# Cytochrome c oxidase assembly protein COX20, mitochondrial (COX20), Gallus gallus [A0A8V0XSN3]

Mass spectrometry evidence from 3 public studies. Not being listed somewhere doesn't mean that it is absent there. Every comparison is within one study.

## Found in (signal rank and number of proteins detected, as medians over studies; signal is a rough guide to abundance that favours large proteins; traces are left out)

chondrogenic micromass culture	rank 1800 of 5900 (1 study)
liver	rank 3100 of 5300 (1 study)
brain	rank 3600 of 6300 (1 study)